## Protein content of ventricular tissue from a sham-operated aged mouse heart (rows 1–356 of 1424)

Male C57BL/6J mice, about a year old, had their chest opened without any artery being tied (a sham operation). This served as the surgical control for models of myocardial infarction and pressure overload from transverse aortic constriction. Four weeks later, the atria were removed and the apical half of the ventricles was lysed for label-free proteomics.

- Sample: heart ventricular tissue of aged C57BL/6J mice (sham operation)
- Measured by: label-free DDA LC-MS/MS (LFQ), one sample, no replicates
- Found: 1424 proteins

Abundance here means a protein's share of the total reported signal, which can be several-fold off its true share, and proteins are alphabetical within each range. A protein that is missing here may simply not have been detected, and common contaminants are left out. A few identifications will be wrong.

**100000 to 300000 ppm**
Myh6.

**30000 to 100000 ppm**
Actc1; Atp5f1a; Tpm1; Ttn.

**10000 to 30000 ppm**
Aco2; Atp2a2; Atp5f1b; Fabp3; Hadha; Hbb-b1; Idh2; Mb; Mdh2; Myl2; Myl3; Slc25a4.

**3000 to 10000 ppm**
Acaa2; Acadl; Acadm; Acadvl; Acsl1; Actn2; Aldoa; Atp5f1c; Atp5pb; Atp5pd; Atp5po; Ckm; Ckmt2; Cox5a; Cs; Cycs; Des; Eno3; Etfa; Etfb; Gapdh; Got1; Got2; H2bc4/H2bc18/H2bc9/…; Hadh; Hadhb.
Hba; Idh3a; Ldhb; Mdh1; Mtco2; Mybpc3; Myom2; Ndufa4; Ndufs1; Ogdh; Pkm; Plec; Pygm; Sdha; Slc25a3; Sucla2; Tnni3; Tnnt2; Uqcrc1; Uqcrc2; Vdac1.

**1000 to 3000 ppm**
Acads; Acat1; Ak1; Apoa1; Atp1a1; Atp5f1d; Atp5mg; Atp5pf; Casq2; Cox4i1; Cox5b; Cox6b1; Cox6c; Cox7a1; Cpt1b; Crat; Cryab; Csrp3; Cyc1; Decr1; Dlat; Dld; Dlst; Ech1; Echs1; Eci1; Eef1a2.
Etfdh; Fabp4; Fh; Gatd3; H1-2; H2aj/H2ac20/Hist2h2aa1/…; H3-3a/H3c2/H3c1/…; H4c1; Hsp90ab1; Hspa8; Hspa9; Hspd1; Hspe1; Idh3b; Immt; Ivd; Ldb3; Ldha; Lrrk1/Kiaa0753; Myh3; Myom1; Ndufa10; Ndufa9; Ndufs2; Ndufs3; Ndufv1; Nipsnap2.
Nme2/Nme1; Obscn; Pdha1; Pdhb; Pfkm; Pgam2; Pgk1; Prdx5; Sdhb; Slc25a11; Sod2; Srl; Tpi1; Tuba1b; Tufm; Uqcr10; Uqcrb; Uqcrfs1; Uqcrh; Uqcrq; Vcl; Vdac2; Vim.

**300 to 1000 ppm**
Acad12; Acot13; Acot2/Acot1; Acss1; Actb/Actg1; Aifm1; Akr1b1; Aldh2; Aldh4a1; Aldh6a1; Anxa5; Anxa6; Atp1b1; Atp5f1e; Atp5me; Atp5mf; Atp5mk; Bdh1; Camk2d; Cav1; Cavin1; Cd36.
Chchd3; Col6a3; Coq9; Cox7c; Cpt2; Cyb5a; Dsg4; Dsp; Dync1h1; Eef2; Eno1; Fhl2; Flnc; Gpi; Gstm1; Hibch; Hk2; Hsd17b10; Hspa5; Hspg2; Idh3g; Lama2.
Lgals1; Lmna; Lrpprc; Macrod1; Mgst3; Mlip; Mpc1; Mpc2; Mtnd1; Mtnd4; Myh14; Myh4; Myh7; Myoz2; Ndrg2; Ndufa12; Ndufa13; Ndufa2; Ndufa5; Ndufa6; Ndufa7; Ndufa8.
Ndufab1; Ndufb1; Ndufb10; Ndufb11; Ndufb4; Ndufb5; Ndufc2; Ndufs4; Ndufs5; Ndufs6; Ndufs7; Ndufs8; Ndufv2; Nebl; Ogdhl; Oxct1; Park7; Pcca; Pdhx; Pdlim5; Pebp1; Pgm1.
Phb1; Phb2; Ppif; Prdx1; Prdx2; Prdx3; Prdx6; Pygb; Pzp; Ryr2; Samm50; Sdhc; Serpina1b; Serpina3k; Slc25a12; Slc25a13; Slc25a20; Slc25a5; Sptan1; Sptbn1; Suclg1; Tf.
Tnnc1; Tpm3; Trim72; Tubb4b/Tubb4a; Vcp; Vdac3; Vwa8; Ywhae; Ywhag; Ywhaz.

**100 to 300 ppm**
Ablim1; Adprhl1; Ahnak; Anxa2; Apoa2; Apoo; Auh; Bcat2; Bsg; C1qbp; Calm3/Calm2/Calm1/….
Calr; Cat; Cfl1; Cisd1; Cltc; Col6a1; Col6a2; Coq8a; Cox7a2; Ctnna1; Dbt.
Dhrs4; Dmd; Eci2; Ehd2; Ehd4; Eif5a/Eif5a2; Ephx2; Fam162a; Fbn1; Gdi2; Glo1.
Glud1; Gstk1; Gstm2; H1-0; Hint1; Hk1; Hnrnpa2b1; Hnrnpk; Hpx; Hrc; Hsdl2.
Hspb1; Hspb6; Iars2; Jup; Lamb1; Lamc1; Letm1; Lonp1; Mccc1; Mccc2; Mif.
Msn; Mtatp8; Mtch2; Mtnd5; Myh9; Naca; Ndufa3; Ndufb3; Ndufb6; Ndufb7; Ndufb8.
Ndufb9; Ndufv3; Nid1; Opa1; Pccb; Pdia3; Pdk2; Pkp2; Plin4; Ppia; Prkar2a.
Rab11b/Rab11a; Rab1a; Reep5; Rps27a/Uba52/Ubb/…; S100a1; Sdhd; Selenbp1/Selenbp2; Serpina1a/Serpina1c; Smyd1; Sorbs1; Sorbs2.
Suclg2; Tgm2; Tln1; Tuba4a; Txn; Uba1; Ugp2.

The most abundant proteins are the cardiac sarcomere (alpha-myosin heavy chain Myh6, cardiac actin, tropomyosin, ventricular myosin light chains) and mitochondrial machinery for ATP synthesis, the TCA cycle and fatty-acid beta-oxidation. Together they fit the oxidative, fat-burning metabolism of heart muscle, and myoglobin and creatine kinases (Ckm, Ckmt2) add to that energy-buffering picture. Hemoglobin ranks high because the tissue retains blood.